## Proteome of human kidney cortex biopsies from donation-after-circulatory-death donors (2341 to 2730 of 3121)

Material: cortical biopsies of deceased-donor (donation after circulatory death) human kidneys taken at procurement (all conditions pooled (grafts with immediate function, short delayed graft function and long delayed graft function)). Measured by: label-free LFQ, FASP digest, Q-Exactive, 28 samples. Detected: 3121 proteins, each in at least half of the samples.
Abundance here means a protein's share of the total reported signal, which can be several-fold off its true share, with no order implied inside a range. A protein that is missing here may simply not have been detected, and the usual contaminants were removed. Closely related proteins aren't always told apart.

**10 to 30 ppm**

| Gene | Protein id | Description |
| --- | --- | --- |
| AAK1 | Q2M2I8 | AP2-associated protein kinase 1 |
| AASDHPPT | Q9NRN7 | L-aminoadipate-semialdehyde dehydrogenase-phosphopantetheinyl transferase |
| ABHD6 | Q9BV23 | Monoacylglycerol lipase ABHD6 |
| ACP1 | P24666 | Low molecular weight phosphotyrosine protein phosphatase |
| ACTR10 | Q9NZ32 | Actin-related protein 10 |
| ALCAM | Q13740 | CD166 antigen |
| ALPL | P05186 | Alkaline phosphatase, tissue-nonspecific isozyme |
| AP1B1 | Q10567 | AP-1 complex subunit beta-1 |
| AP3S1 | Q92572 | AP-3 complex subunit sigma-1 |
| APOL2 | Q9BQE5 | Apolipoprotein L2 |
| AQP2 | P41181 | Aquaporin-2 |
| ARSA | P15289 | Arylsulfatase A |
| ATP13A1 | Q9HD20 | Endoplasmic reticulum transmembrane helix translocase |
| ATP2B1/ATP2B3 | P20020 | Plasma membrane calcium-transporting ATPase 1 |
| BAG6 | P46379 | Large proline-rich protein BAG6 |
| BTD | P43251 | Biotinidase |
| C1QC | P02747 | Complement C1q subcomponent subunit C |
| CCS | O14618 | Copper chaperone for superoxide dismutase |
| CDC42BPB | Q9Y5S2 | Serine/threonine-protein kinase MRCK beta |
| CDK5RAP2 | Q96SN8 | CDK5 regulatory subunit-associated protein 2 |
| CDS2 | O95674 | Phosphatidate cytidylyltransferase 2 |
| CGN | Q9P2M7 | Cingulin |
| CHCHD10 | Q8WYQ3 | Coiled-coil-helix-coiled-coil-helix domain-containing protein 10, mitochondrial |
| CHMP1B | Q7LBR1 | Charged multivesicular body protein 1b |
| CHMP4A | Q9BY43 | Charged multivesicular body protein 4a |
| CIAO1 | O76071 | Probable cytosolic iron-sulfur protein assembly protein CIAO1 |
| CIAPIN1 | Q6FI81 | Anamorsin |
| CNN3 | Q15417 | Calponin-3 |
| COQ6 | Q9Y2Z9 | Ubiquinone biosynthesis monooxygenase COQ6, mitochondrial |
| CORO7/PAM16 | P57737 | Coronin-7 |
| CPM | P14384 | Carboxypeptidase M |
| CSDE1 | O75534 | Cold shock domain-containing protein E1 |
| CUL5 | Q93034 | Cullin-5 |
| CYSTM1 | Q9H1C7 | Cysteine-rich and transmembrane domain-containing protein 1 |
| DBNL | Q9UJU6 | Drebrin-like protein |
| DCTN3 | O75935 | Dynactin subunit 3 |
| DCUN1D1 | Q96GG9 | DCN1-like protein 1 |
| DDI2 | Q5TDH0 | Protein DDI1 homolog 2 |
| DHRS11 | Q6UWP2 | Dehydrogenase/reductase SDR family member 11 |
| DMTN | Q08495 | Dematin |
| DNAJC5 | Q9H3Z4 | DnaJ homolog subfamily C member 5 |
| EARS2 | Q5JPH6 | Nondiscriminating glutamyl-tRNA synthetase EARS2, mitochondrial |
| ECPAS | Q5VYK3 | Proteasome adapter and scaffold protein ECM29 |
| EFEMP1 | Q12805 | EGF-containing fibulin-like extracellular matrix protein 1 |
| EIF3M | Q7L2H7 | Eukaryotic translation initiation factor 3 subunit M |
| EMC2 | Q15006 | ER membrane protein complex subunit 2 |
| ERG28 | Q9UKR5 | Ergosterol biosynthetic protein 28 homolog |
| FAF2 | Q96CS3 | FAS-associated factor 2 |
| FBLN5 | Q9UBX5 | Fibulin-5 |
| FCGRT | P55899 | IgG receptor FcRn large subunit p51 |
| FDX1 | P10109 | Adrenodoxin, mitochondrial |
| FGL1 | Q08830 | Fibrinogen-like protein 1 |
| FNTA | P49354 | Protein farnesyltransferase/geranylgeranyltransferase type-1 subunit alpha |
| FTH1 | P02794 | Ferritin heavy chain |
| GADD45GIP1 | Q8TAE8 | Large ribosomal subunit protein mL64 |
| GAK | O14976 | Cyclin-G-associated kinase |
| GALNS | P34059 | N-acetylgalactosamine-6-sulfatase |
| GALNT2 | Q10471 | Polypeptide N-acetylgalactosaminyltransferase 2 |
| GATD1 | Q8NB37 | Glutamine amidotransferase-like class 1 domain-containing protein 1 |
| GBF1 | Q92538 | Golgi-specific brefeldin A-resistance guanine nucleotide exchange factor 1 |
| GCLM | P48507 | Glutamate--cysteine ligase regulatory subunit |
| GLRX3 | O76003 | Glutaredoxin-3 |
| GLYCTK | Q8IVS8 | Glycerate kinase |
| GMPS | P49915 | GMP synthase [glutamine-hydrolyzing] |
| GNPDA2 | Q8TDQ7 | Glucosamine-6-phosphate deaminase 2 |
| GOLGA2 | Q08379 | Golgin subfamily A member 2 |
| GOLIM4 | O00461 | Golgi integral membrane protein 4 |
| HCLS1 | P14317 | Hematopoietic lineage cell-specific protein |
| HDAC1 | Q13547 | Histone deacetylase 1 |
| HNRNPK | P61978 | Heterogeneous nuclear ribonucleoprotein K |
| IDE | P14735 | Insulin-degrading enzyme |
| IGKV3D-20/IGKV3-20 | A0A0C4DH25 | Immunoglobulin kappa variable 3D-20 |
| IPO4 | Q8TEX9 | Importin-4 |
| ISCU | Q9H1K1 | Iron-sulfur cluster assembly enzyme ISCU |
| JAGN1 | Q8N5M9 | Protein jagunal homolog 1 |
| KIAA1217 | Q5T5P2 | Sickle tail protein homolog |
| LCLAT1 | Q6UWP7 | Lysocardiolipin acyltransferase 1 |
| LSM6 | P62312 | U6 snRNA-associated Sm-like protein LSm6 |
| LSM7 | Q9UK45 | U6 snRNA-associated Sm-like protein LSm7 |
| LUZP1 | Q86V48 | Leucine zipper protein 1 |
| LZTFL1 | Q9NQ48 | Leucine zipper transcription factor-like protein 1 |
| MAPK3 | P27361 | Mitogen-activated protein kinase 3 |
| MGLL | Q99685 | Monoglyceride lipase |
| MON2 | Q7Z3U7 | Protein MON2 homolog |
| MPP1 | Q00013 | 55 kDa erythrocyte membrane protein |
| MPV17 | P39210 | Mitochondrial inner membrane protein Mpv17 |
| MRPL21 | Q7Z2W9 | Large ribosomal subunit protein bL21m |
| MRPL38 | Q96DV4 | Large ribosomal subunit protein mL38 |
| MRPL48 | Q96GC5 | Large ribosomal subunit protein mL48 |
| MRPL50 | Q8N5N7 | Large ribosomal subunit protein mL50 |
| MRPL54 | Q6P161 | Large ribosomal subunit protein mL54 |
| MRPS11 | P82912 | Small ribosomal subunit protein uS11m |
| MRPS15 | P82914 | Small ribosomal subunit protein uS15m |
| MRPS18B | Q9Y676 | Small ribosomal subunit protein mS40 |
| MRPS35 | P82673 | Small ribosomal subunit protein mS35 |
| MRPS6 | P82932 | Small ribosomal subunit protein bS6m |
| MTIF2 | P46199 | Translation initiation factor IF-2, mitochondrial |
| MYEF2 | Q9P2K5 | Myelin expression factor 2 |
| NAPG | Q99747 | Gamma-soluble NSF attachment protein |
| NARS2 | Q96I59 | Asparaginyl-tRNA synthetase |
| NDUFAF3 | Q9BU61 | NADH dehydrogenase [ubiquinone] 1 alpha subcomplex assembly factor 3 |
| NOP56 | O00567 | Nucleolar protein 56 |
| NOP58 | Q9Y2X3 | Nucleolar protein 58 |
| NPNT | Q6UXI9 | Nephronectin |
| NSUN7 | Q8NE18 | Putative methyltransferase NSUN7 |
| NUDT9 | Q9BW91 | ADP-ribose pyrophosphatase, mitochondrial |
| OMA1 | Q96E52 | Metalloendopeptidase OMA1, mitochondrial |
| PACSIN3 | Q9UKS6 | Protein kinase C and casein kinase substrate in neurons protein 3 |
| PBXIP1 | Q96AQ6 | Pre-B-cell leukemia transcription factor-interacting protein 1 |
| PDIA5 | Q14554 | Protein disulfide-isomerase A5 |
| PEF1 | Q9UBV8 | Peflin |
| PFAS | O15067 | Phosphoribosylformylglycinamidine synthase |
| PFDN6 | O15212 | Prefoldin subunit 6 |
| PGM3 | O95394 | Phosphoacetylglucosamine mutase |
| PLCD1 | P51178 | 1-phosphatidylinositol 4,5-bisphosphate phosphodiesterase delta-1 |
| PMM2 | O15305 | Phosphomannomutase 2 |
| PPP3CA/PPP3CB | Q08209 | Protein phosphatase 3 catalytic subunit alpha |
| PYM1 | Q9BRP8 | Partner of Y14 and mago |
| QARS1 | P47897 | Glutamine--tRNA ligase |
| QNG1 | Q5T6V5 | Queuosine 5'-phosphate N-glycosylase/hydrolase |
| RAB17 | Q9H0T7 | Ras-related protein Rab-17 |
| RAB3GAP2 | Q9H2M9 | Rab3 GTPase-activating protein non-catalytic subunit |
| RAB5A | P20339 | Ras-related protein Rab-5A |
| RAB8B | Q92930 | Ras-related protein Rab-8B |
| RABGGTA | Q92696 | Geranylgeranyl transferase type-2 subunit alpha |
| RAD23A | P54725 | UV excision repair protein RAD23 homolog A |
| RARRES2 | Q99969 | Retinoic acid receptor responder protein 2 |
| RCC1 | P18754 | Regulator of chromosome condensation |
| RCC1L | Q96I51 | RCC1-like G exchanging factor-like protein |
| RPA2 | P15927 | Replication protein A 32 kDa subunit |
| RPE | Q96AT9 | Ribulose-phosphate 3-epimerase |
| RRAGC/RRAGD | Q9HB90 | Ras-related GTP-binding protein C |
| RUFY1 | Q96T51 | RUN and FYVE domain-containing protein 1 |
| SAA2 | P0DJI9 | Serum amyloid A-2 protein |
| SAP18 | O00422 | Histone deacetylase complex subunit SAP18 |
| SDF2L1 | Q9HCN8 | Stromal cell-derived factor 2-like protein 1 |
| SEPTIN10 | Q9P0V9 | Septin-10 |
| SERPIND1 | P05546 | Heparin cofactor 2 |
| SFT2D2 | O95562 | Vesicle transport protein SFT2B |
| SH3BGRL3 | Q9H299 | SH3 domain-binding glutamic acid-rich-like protein 3 |
| SH3GLB1 | Q9Y371 | Endophilin-B1 |
| SLC1A1 | P43005 | Excitatory amino acid transporter 3 |
| SLC22A11 | Q9NSA0 | Solute carrier family 22 member 11 |
| SLC25A46 | Q96AG3 | Mitochondrial outer membrane protein SLC25A46 |
| SLC28A1 | O00337 | Sodium/nucleoside cotransporter 1 |
| SLC34A3 | Q8N130 | Sodium-dependent phosphate transport protein 2C |
| SLC44A2 | Q8IWA5 | Choline transporter-like protein 2 |
| SLC47A2 | Q86VL8 | Multidrug and toxin extrusion protein 2 |
| SLCO2A1 | Q92959 | Solute carrier organic anion transporter family member 2A1 |
| SPATA20 | Q8TB22 | Spermatogenesis-associated protein 20 |
| SPCS3 | P61009 | Signal peptidase complex subunit 3 |
| SPON1 | Q9HCB6 | Spondin-1 |
| STAU1 | O95793 | Double-stranded RNA-binding protein Staufen homolog 1 |
| STK24 | Q9Y6E0 | Serine/threonine-protein kinase 24 |
| SUN2 | Q9UH99 | SUN domain-containing protein 2 |
| SYNPO2 | Q9UMS6 | Synaptopodin-2 |
| TBC1D4 | O60343 | TBC1 domain family member 4 |
| TCEA3 | O75764 | Transcription elongation factor A protein 3 |
| TIMP3 | P35625 | Metalloproteinase inhibitor 3 |
| TK2 | O00142 | Thymidine kinase 2, mitochondrial |
| TMEM11 | P17152 | Transmembrane protein 11, mitochondrial |
| TMEM120A | Q9BXJ8 | Transmembrane protein 120A |
| TMEM192 | Q8IY95 | Transmembrane protein 192 |
| TMEM245 | Q9H330 | Transmembrane protein 245 |
| TMEM63A | O94886 | Mechanosensitive cation channel TMEM63A |
| TMEM70 | Q9BUB7 | Transmembrane protein 70, mitochondrial |
| TPSAB1/TPSB2 | Q15661 | Tryptase alpha/beta-1 |
| TSC22D2/TSC22D3/TSC22D1/… | O75157 | TSC22 domain family protein 2 |
| TSNAX | Q99598 | Translin-associated protein X |
| UBA6 | A0AVT1 | Ubiquitin-like modifier-activating enzyme 6 |
| UBE2I | P63279 | SUMO-conjugating enzyme UBC9 |
| UGT3A1 | Q6NUS8 | UDP-glucuronosyltransferase 3A1 |
| VPS26B | Q4G0F5 | Vacuolar protein sorting-associated protein 26B |
| VPS35L | Q7Z3J2 | VPS35 endosomal protein-sorting factor-like |
| WASF2 | Q9Y6W5 | Actin-binding protein WASF2 |
| WDFY1 | Q8IWB7 | WD repeat and FYVE domain-containing protein 1 |
| YKT6 | O15498 | Synaptobrevin homolog YKT6 |
| ZC3HAV1 | Q7Z2W4 | Zinc finger CCCH-type antiviral protein 1 |

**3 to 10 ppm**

| Gene | Accession | Protein |
| --- | --- | --- |
| AARS2 | Q5JTZ9 | Alanine--tRNA ligase, mitochondrial |
| ABCF3 | Q9NUQ8 | ATP-binding cassette sub-family F member 3 |
| ABRAXAS2 | Q15018 | BRISC complex subunit Abraxas 2 |
| ACP6 | Q9NPH0 | Lysophosphatidic acid phosphatase type 6 |
| ACSL3 | O95573 | Fatty acid CoA ligase Acsl3 |
| ADGRE5 | P48960 | Adhesion G protein-coupled receptor E5 |
| ADIRF | Q15847 | Adipogenesis regulatory factor |
| AGFG1 | P52594 | Arf-GAP domain and FG repeat-containing protein 1 |
| AGPAT5 | Q9NUQ2 | 1-acyl-sn-glycerol-3-phosphate acyltransferase epsilon |
| ALG1 | Q9BT22 | Chitobiosyldiphosphodolichol beta-mannosyltransferase |
| ARFGAP2 | Q8N6H7 | ADP-ribosylation factor GTPase-activating protein 2 |
| ARHGAP18 | Q8N392 | Rho GTPase-activating protein 18 |
| ARHGEF12 | Q9NZN5 | Rho guanine nucleotide exchange factor 12 |
| ARL8B | Q9NVJ2 | ADP-ribosylation factor-like protein 8B |
| ARSL | P51690 | Arylsulfatase L |
| BABAM1 | Q9NWV8 | BRISC and BRCA1-A complex member 1 |
| BCS1L | Q9Y276 | Mitochondrial chaperone BCS1 |
| BOLA2 | Q9H3K6 | BolA-like protein 2 |
| BRK1 | Q8WUW1 | Protein BRICK1 |
| C1QB | P02746 | Complement C1q subcomponent subunit B |
| C1S | P09871 | Complement C1s subcomponent |
| CACNA2D1 | P54289 | Voltage-dependent calcium channel subunit alpha-2/delta-1 |
| CAMK2G | Q13555 | Calcium/calmodulin-dependent protein kinase type II subunit gamma |
| CBX3 | Q13185 | Chromobox protein homolog 3 |
| CD109 | Q6YHK3 | CD109 antigen |
| CENPV | Q7Z7K6 | Centromere protein V |
| CFD | P00746 | Complement factor D |
| CFHR2 | P36980 | Complement factor H-related protein 2 |
| CHL1 | O00533 | Neural cell adhesion molecule L1-like protein |
| CISD3 | P0C7P0 | CDGSH iron-sulfur domain-containing protein 3, mitochondrial |
| CLEC3B | P05452 | Tetranectin |
| CLIC2 | O15247 | Chloride intracellular channel protein 2 |
| CMC1 | Q7Z7K0 | COX assembly mitochondrial protein homolog |
| COCH | O43405 | Cochlin |
| COG4 | Q9H9E3 | Conserved oligomeric Golgi complex subunit 4 |
| COMMD1 | Q8N668 | COMM domain-containing protein 1 |
| COMMD5 | Q9GZQ3 | COMM domain-containing protein 5 |
| COMMD6 | Q7Z4G1 | COMM domain-containing protein 6 |
| COQ7 | Q99807 | NADPH-dependent 3-demethoxyubiquinone 3-hydroxylase, mitochondrial |
| COX7B | P24311 | Cytochrome c oxidase subunit 7B, mitochondrial |
| CPS1 | P31327 | Carbamoyl-phosphate synthase [ammonia], mitochondrial |
| CRABP1 | P29762 | Cellular retinoic acid-binding protein 1 |
| CRK | P46108 | Adapter molecule crk |
| CROT | Q9UKG9 | Peroxisomal carnitine O-octanoyltransferase |
| CTBP1 | Q13363 | C-terminal-binding protein 1 |
| CTSS | P25774 | Cathepsin S |
| CYFIP2 | Q96F07 | Cytoplasmic FMR1-interacting protein 2 |
| DAG1 | Q14118 | Dystroglycan 1 |
| DCTN5 | Q9BTE1 | Dynactin subunit 5 |
| DDX3X | O00571 | ATP-dependent RNA helicase DDX3X |
| DFFA | O00273 | DNA fragmentation factor subunit alpha |
| DHCR7 | Q9UBM7 | 7-dehydrocholesterol reductase |
| DMD | P11532 | Dystrophin |
| DPM3 | Q9P2X0 | Dolichol-phosphate mannosyltransferase subunit 3 |
| DSC2/DSC3/DSC1 | Q02487 | Desmocollin-2 |
| DTD1 | Q8TEA8 | D-aminoacyl-tRNA deacylase 1 |
| ECSIT | Q9BQ95 | Evolutionarily conserved signaling intermediate in Toll pathway, mitochondrial |
| EFL1 | Q7Z2Z2 | Elongation factor-like GTPase 1 |
| EMC3 | Q9P0I2 | ER membrane protein complex subunit 3 |
| ENAH | Q8N8S7 | Protein enabled homolog |
| ENSA | O43768 | Alpha-endosulfine |
| EPS15 | P42566 | Epidermal growth factor receptor substrate 15 |
| FAM107B | Q9H098 | Protein FAM107B |
| FBXO2 | Q9UK22 | F-box only protein 2 |
| G3BP2 | Q9UN86 | Ras GTPase-activating protein-binding protein 2 |
| GAPVD1 | Q14C86 | GTPase-activating protein and VPS9 domain-containing protein 1 |
| GBA1 | P04062 | Lysosomal acid glucosylceramidase |
| GLIPR2 | Q9H4G4 | Golgi-associated plant pathogenesis-related protein 1 |
| GRSF1 | Q12849 | G-rich sequence factor 1 |
| GSDME | O60443 | Gasdermin-E |
| GUCY1B1 | Q02153 | Guanylate cyclase soluble subunit beta-1 |
| H1-4/H1-3 | P10412 | Histone H1.4 |
| H1-5 | P16401 | Histone H1.5 |
| HARS2 | P49590 | Histidine--tRNA ligase, mitochondrial |
| HDDC3 | Q8N4P3 | Guanosine-3',5'-bis(diphosphate) 3'-pyrophosphohydrolase MESH1 |
| HECTD4 | Q9Y4D8 | Probable E3 ubiquitin-protein ligase HECTD4 |
| HIP1 | O00291 | Huntingtin-interacting protein 1 |
| HLA-DPA1 | P20036 | HLA class II histocompatibility antigen, DP alpha 1 chain |
| HSPB6 | O14558 | Heat shock protein beta-6 |
| HTATIP2 | Q9BUP3 | Protein HTATIP2 |
| IGLV3-9/IGLV3-21/IGLV3-12 | A0A075B6K5 | Immunoglobulin lambda variable 3-9 |
| INF2 | Q27J81 | Inverted formin-2 |
| IPO9 | Q96P70 | Importin-9 |
| KANK2 | Q63ZY3 | KN motif and ankyrin repeat domain-containing protein 2 |
| KPNA6/KPNA5/KPNA1 | O60684 | Importin subunit alpha-7 |
| KYNU | Q16719 | Kynureninase |
| L1CAM | P32004 | Neural cell adhesion molecule L1 |
| LMAN2L | Q9H0V9 | VIP36-like protein |
| LONP2 | Q86WA8 | Lon protease homolog 2, peroxisomal |
| LRRC57 | Q8N9N7 | Leucine-rich repeat-containing protein 57 |
| LSS | P48449 | Lanosterol synthase |
| MAGT1 | Q9H0U3 | Dolichyl-diphosphooligosaccharide--protein glycosyltransferase subunit MAGT1 |
| MAN2A1 | Q16706 | Alpha-mannosidase 2 |
| MAP1S | Q66K74 | Microtubule-associated protein 1S |
| MAP2K2 | P36507 | Dual specificity mitogen-activated protein kinase kinase 2 |
| MAP2K4 | P45985 | Dual specificity mitogen-activated protein kinase kinase 4 |
| MAP7 | Q14244 | Ensconsin |
| MCU | Q8NE86 | Calcium uniporter protein, mitochondrial |
| MFF | Q9GZY8 | Mitochondrial fission factor |
| MIA2 | Q96PC5 | Melanoma inhibitory activity protein 2 |
| MIA3 | Q5JRA6 | Transport and Golgi organization protein 1 homolog |
| MPP7 | Q5T2T1 | MAGUK p55 subfamily member 7 |
| MRPL13 | Q9BYD1 | Large ribosomal subunit protein uL13m |
| MRPL16 | Q9NX20 | Large ribosomal subunit protein uL16m |
| MRPL53 | Q96EL3 | Large ribosomal subunit protein mL53 |
| MRPS21 | P82921 | Small ribosomal subunit protein bS21m |
| MRPS26 | Q9BYN8 | Small ribosomal subunit protein mS26 |
| MRPS33 | Q9Y291 | Small ribosomal subunit protein mS33 |
| MRPS5 | P82675 | Small ribosomal subunit protein uS5m |
| MSRB2 | Q9Y3D2 | Methionine-R-sulfoxide reductase B2, mitochondrial |
| MT1F | P04733 | Metallothionein-1F |
| MTFR1L | Q9H019 | Mitochondrial fission regulator 1-like |
| MTM1 | Q13496 | Myotubularin |
| MTPN | P58546 | Myotrophin |
| MTRES1 | Q9P0P8 | Mitochondrial transcription rescue factor 1 |
| MX1/MX2 | P20591 | Interferon-induced GTP-binding protein Mx1 |
| NAA15 | Q9BXJ9 | N-alpha-acetyltransferase 15, NatA auxiliary subunit |
| NECAP2 | Q9NVZ3 | Adaptin ear-binding coat-associated protein 2 |
| NEDD4L | Q96PU5 | E3 ubiquitin-protein ligase NEDD4-like |
| NEGR1 | Q7Z3B1 | Neuronal growth regulator 1 |
| NMNAT1 | Q9HAN9 | Nicotinamide/nicotinic acid mononucleotide adenylyltransferase 1 |
| NSDHL | Q15738 | Sterol-4-alpha-carboxylate 3-dehydrogenase, decarboxylating |
| NT5C2 | P49902 | Cytosolic purine 5'-nucleotidase |
| NT5DC1 | Q5TFE4 | 5'-nucleotidase domain-containing protein 1 |
| NTN4 | Q9HB63 | Netrin-4 |
| NUBP1 | P53384 | Cytosolic Fe-S cluster assembly factor NUBP1 |
| NUBP2 | Q9Y5Y2 | Cytosolic Fe-S cluster assembly factor NUBP2 |
| NUCB2 | P80303 | Nucleobindin-2 |
| NUDT6 | P53370 | Nucleoside diphosphate-linked moiety X motif 6 |
| NUP93 | Q8N1F7 | Nuclear pore complex protein Nup93 |
| NXF1 | Q9UBU9 | Nuclear RNA export factor 1 |
| OBSCN | Q5VST9 | Obscurin |
| OCLN | Q16625 | Occludin |
| OLFML1 | Q6UWY5 | Olfactomedin-like protein 1 |
| OSBPL1A | Q9BXW6 | Oxysterol-binding protein-related protein 1 |
| OXA1L | Q15070 | Mitochondrial inner membrane protein OXA1L |
| PAPSS1 | O43252 | Bifunctional 3'-phosphoadenosine 5'-phosphosulfate synthase 1 |
| PARS2 | Q7L3T8 | Probable proline--tRNA ligase, mitochondrial |
| PBDC1 | Q9BVG4 | Protein PBDC1 |
| PCBD2 | Q9H0N5 | Pterin-4-alpha-carbinolamine dehydratase 2 |
| PCYT1A/PCYT1B | P49585 | Choline-phosphate cytidylyltransferase A |
| PDF | Q9HBH1 | Peptide deformylase, mitochondrial |
| PEX11B | O96011 | Peroxisomal membrane protein 11B |
| PGP | A6NDG6 | Glycerol-3-phosphate phosphatase |
| PIN4 | Q9Y237 | Peptidyl-prolyl cis-trans isomerase NIMA-interacting 4 |
| PLEKHA5 | Q9HAU0 | Pleckstrin homology domain-containing family A member 5 |
| PLSCR1 | O15162 | Phospholipid scramblase 1 |
| PLSCR3 | Q9NRY6 | Phospholipid scramblase 3 |
| PML | P29590 | Protein PML |
| PPIL3 | Q9H2H8 | Peptidyl-prolyl cis-trans isomerase-like 3 |
| PPM1B | O75688 | Protein phosphatase 1B |
| PPM1F | P49593 | Protein phosphatase 1F |
| PRKRA | O75569 | Interferon-inducible double-stranded RNA-dependent protein kinase activator A |
| PRPS2 | P11908 | Ribose-phosphate pyrophosphokinase 2 |
| PSIP1 | O75475 | PC4 and SFRS1-interacting protein |
| RAB11FIP1/RAB11FIP2 | Q6WKZ4 | Rab11 family-interacting protein 1 |
| RABGAP1 | Q9Y3P9 | Rab GTPase-activating protein 1 |
| RABL3 | Q5HYI8 | Rab-like protein 3 |
| RANGAP1 | P46060 | Ran GTPase-activating protein 1 |
| RAP1GDS1 | P52306 | Rap1 GTPase-GDP dissociation stimulator 1 |
| RBM3 | P98179 | RNA-binding protein 3 |
| RBP1 | P09455 | Retinol-binding protein 1 |
| RCN2 | Q14257 | Reticulocalbin-2 |
| RFTN1 | Q14699 | Raftlin |
| RHOB | P62745 | Rho-related GTP-binding protein RhoB |
| RNASE4 | P34096 | Ribonuclease 4 |
| ROCK2 | O75116 | Rho-associated protein kinase 2 |
| RPL38 | P63173 | Large ribosomal subunit protein eL38 |
| RPS6KA3 | P51812 | Ribosomal protein S6 kinase alpha-3 |
| SEPHS2 | Q99611 | Selenide, water dikinase 2 |
| SERPINA5 | P05154 | Plasma serine protease inhibitor |
| SERPINF2 | P08697 | Alpha-2-antiplasmin |
| SKIC3 | Q6PGP7 | Superkiller complex protein 3 |
| SLC12A7 | Q9Y666 | Solute carrier family 12 member 7 |
| SLC12A9 | Q9BXP2 | Solute carrier family 12 member 9 |
| SLC2A9 | Q9NRM0 | Solute carrier family 2, facilitated glucose transporter member 9 |
| SLC39A14 | Q15043 | Metal cation symporter ZIP14 |
| SMARCC2 | Q8TAQ2 | SWI/SNF complex subunit SMARCC2 |
| SMU1 | Q2TAY7 | WD40 repeat-containing protein SMU1 |
| SNRPB2 | P08579 | U2 small nuclear ribonucleoprotein B'' |
| SPART | Q8N0X7 | Spartin |
| SPATS2L | Q9NUQ6 | SPATS2-like protein |
| SQSTM1 | Q13501 | Sequestosome-1 |
| SRP19 | P09132 | Signal recognition particle 19 kDa protein |
| SRSF7 | Q16629 | Serine/arginine-rich splicing factor 7 |
| STK3 | Q13188 | Serine/threonine-protein kinase 3 |
| SUN1 | O94901 | SUN domain-containing protein 1 |
| SYAP1 | Q96A49 | Synapse-associated protein 1 |
| TBL2 | Q9Y4P3 | Transducin beta-like protein 2 |
| TIAL1 | Q01085 | Nucleolysin TIAR |
| TMED1 | Q13445 | Transmembrane emp24 domain-containing protein 1 |
| TMEM143 | Q96AN5 | Transmembrane protein 143 |
| TMLHE | Q9NVH6 | Trimethyllysine dioxygenase, mitochondrial |
| TMX2 | Q9Y320 | Thioredoxin-related transmembrane protein 2 |
| TOM1L2 | Q6ZVM7 | TOM1-like protein 2 |
| TRMT112 | Q9UI30 | Multifunctional methyltransferase subunit TRM112-like protein |
| TSPAN6 | O43657 | Tetraspanin-6 |
| TTC1 | Q99614 | Tetratricopeptide repeat protein 1 |
| TXNDC12 | O95881 | Thioredoxin domain-containing protein 12 |
| UBE2K | P61086 | Ubiquitin-conjugating enzyme E2 K |
| UBE2V2 | Q15819 | Ubiquitin-conjugating enzyme E2 variant 2 |
| UBL4A | P11441 | Ubiquitin-like protein 4A |
| USP47 | Q96K76 | Ubiquitin carboxyl-terminal hydrolase 47 |
| VAMP5 | O95183 | Vesicle-associated membrane protein 5 |
| VCAM1 | P19320 | Vascular cell adhesion protein 1 |
| VWA5A | O00534 | von Willebrand factor A domain-containing protein 5A |
| WDR77 | Q9BQA1 | Methylosome protein WDR77 |
| WDR91 | A4D1P6 | WD repeat-containing protein 91 |
| XRN2 | Q9H0D6 | 5'-3' exoribonuclease 2 |
| YES1 | P07947 | Tyrosine-protein kinase Yes |
| ZNF326 | Q5BKZ1 | DBIRD complex subunit ZNF326 |
| ZNRD2 | O60232 | Protein ZNRD2 |